Title: Fecal metabolites of male Swiss Webster mice mono-colonized with Clostridium sporogenes versus germ-free mice

Germ-free adult male Swiss Webster mice were colonized by gavage with a single gut bacterium, Clostridium sporogenes, and kept on standard chow for four weeks. Their feces were compared with those of germ-free mice from the same cohort. C. sporogenes ferments amino acids in coupled Stickland reactions and reduces tryptophan to indole-3-propionic acid. Metabolites were assigned by matching retention time and mass to a library of authentic standards.

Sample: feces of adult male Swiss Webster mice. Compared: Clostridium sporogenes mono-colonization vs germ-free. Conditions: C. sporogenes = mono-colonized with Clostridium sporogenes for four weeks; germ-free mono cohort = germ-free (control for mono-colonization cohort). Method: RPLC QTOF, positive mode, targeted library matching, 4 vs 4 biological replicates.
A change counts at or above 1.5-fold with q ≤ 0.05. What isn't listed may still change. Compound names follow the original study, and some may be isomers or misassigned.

Of 116 compounds tested, 28 were higher and 30 lower in “C. sporogenes” than in “germ-free mono cohort”.

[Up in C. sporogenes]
• Indolepropionic acid | 1100-fold, 4/4 agree
• N-Acetylglutamic acid | 38-fold, 4/4 agree
• N-Acetylaspartic acid | 31-fold, 4/4 agree
• Nicotinic acid or Picolinic acid | 27-fold, 4/4 agree
• Elaidic acid or Oleic acid or Petroselinic acid | 24-fold, 4/4 agree
• Cadaverine | 19-fold, 4/4 agree
• 5-Aminopentanoic acid or Valine | 15-fold, 4/4 agree
• 4-Aminobutyric acid | 13-fold, 4/4 agree
• Pipecolic acid | 5.8-fold, 4/4 agree
• Agmatine | 5.8-fold, 4/4 agree
• Hippuric acid | 5.3-fold, 4/4 agree
• Lumichrome | 4.6-fold, 4/4 agree
• N-Acetylputrescine | 4-fold, 4/4 agree
• Coproporphyrin III | 3.8-fold, 4/4 agree
• Cytosine | 3-fold, 4/4 agree
• Erythritol or Threitol | 2.8-fold, 4/4 agree
• Indole-3-butyric acid | 2.4-fold, 4/4 agree
• Hypoxanthine | 2.3-fold, 4/4 agree
• Glutamic acid or N-Methyl-aspartic acid | 2.1-fold, 4/4 agree
• Methyl indole-3-acetate | 2.1-fold, 4/4 agree
• 2-Aminoadipic acid | 2-fold, 4/4 agree
• 1-Methyladenosine | 2-fold, 4/4 agree
• Spermidine | 1.9-fold, 4/4 agree
• Adenine | 1.7-fold, 4/4 agree
• Urocanic acid | 1.6-fold, 4/4 agree
• Creatinine | 1.6-fold, 4/4 agree
• 2-Aminophenol | 1.6-fold, 4/4 agree
• N-Acetylmethionine | 1.6-fold, 4/4 agree

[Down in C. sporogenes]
• Guanosine | 24-fold, 4/4 agree
• Adenosine | 14-fold, 4/4 agree
• Citrulline | 12-fold, 4/4 agree
• Proline | 12-fold, 4/4 agree
• Thymidine | 12-fold, 4/4 agree
• Uridine | 10-fold, 4/4 agree
• Choline | 9.3-fold, 4/4 agree
• Hexose phosphate | 8.9-fold, 4/4 agree
• Ornithine | 4.2-fold, 4/4 agree
• Cytidine | 3.2-fold, 4/4 agree
• Inosine | 2.9-fold, 4/4 agree
• S-Adenosylhomocysteine | 2.8-fold, 4/4 agree
• Carnitine | 2.3-fold, 4/4 agree
• Serine | 2.2-fold, 4/4 agree
• Cystine | 2.1-fold, 4/4 agree
• Nicotinamide | 2.1-fold, 4/4 agree
• N6,N6,N6-Trimethyllysine | 2-fold, 4/4 agree
• CAR 8:0 | 2-fold, 4/4 agree
• Hexosamine | 1.9-fold, 4/4 agree
• Arginine | 1.8-fold, 4/4 agree
• Creatine | 1.7-fold, 4/4 agree
• Asparagine | 1.7-fold, 4/4 agree
• Galactitol or Mannitol | 1.7-fold, 4/4 agree
• Deoxycytidine | 1.7-fold, 4/4 agree
• 5'-Methylthioadenosine | 1.6-fold, 4/4 agree
• Acetylcarnitine | 1.6-fold, 4/4 agree
• 4-Guanidinobutanoic acid | 1.6-fold, 4/4 agree
• Deoxycarnitine | 1.6-fold, 4/4 agree
• Tyrosine | 1.6-fold, 4/4 agree
• 5-Hydroxylysine | 1.5-fold, 4/4 agree

Indolepropionic acid rises by about a thousand-fold, the expected product of reductive tryptophan metabolism by this organism, alongside other amino acid fermentation products such as cadaverine, 4-aminobutyric acid and 5-aminopentanoic acid (which cannot be told apart from valine here). Nucleosides, choline and several amino acids fall, consistent with consumption by the bacterium. Part of this pattern is also seen in mice colonized with other bacteria, so not every change is specific to C. sporogenes.